Title: Compounds identified in foregut and midgut samples of farmed Kyphosus hawaiiensis on seaweed diets

Kyphosus hawaiiensis is an herbivorous Hawaiian sea chub. These farmed fish were raised in Kona on a single diet of Sargassum (a brown seaweed), Gracilaria (a red seaweed) or a mix of the two, and the diet groups are pooled here. Compounds in the foregut and midgut samples were named by matching fragment spectra against reference libraries.

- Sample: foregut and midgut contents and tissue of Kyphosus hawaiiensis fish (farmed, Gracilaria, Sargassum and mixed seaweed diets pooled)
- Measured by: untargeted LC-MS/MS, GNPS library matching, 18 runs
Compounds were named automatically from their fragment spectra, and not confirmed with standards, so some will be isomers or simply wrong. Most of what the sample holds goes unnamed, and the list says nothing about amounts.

- Tryptophan | seen in 18 of 18 runs
- Tyrosine | seen in 17 of 18 runs
- Asp-Phe | seen in 11 of 18 runs
- Fucoxanthin | seen in 10 of 18 runs
- N6-Succinyladenosine | seen in 10 of 18 runs
- Glu-Tyr | seen in 7 of 18 runs
- Histidine | seen in 7 of 18 runs
- Phenylalanyl-tryptophan | seen in 6 of 18 runs
- Tyrosyl-proline | seen in 4 of 18 runs
- Glycerophosphocholine | seen in 3 of 18 runs
- Lithocholic acid | seen in 3 of 18 runs
- Phenylalanine | seen in 3 of 18 runs
- Adenine | seen in 2 of 18 runs
- Arginine | seen in 2 of 18 runs
- Cholic acid | seen in 2 of 18 runs
- Deoxyguanosine | seen in 2 of 18 runs
- Guanine | seen in 2 of 18 runs
- Taurolithocholic acid | seen in 2 of 18 runs
- Uric acid | seen in 2 of 18 runs

Fucoxanthin is the main carotenoid of brown algae, so in these fish it most likely comes from the Sargassum-containing diets. Because the diet groups are combined, how often it was detected partly reflects which diets were fed. The remaining identifications are mostly aromatic amino acids, dipeptides, nucleobases and bile acids.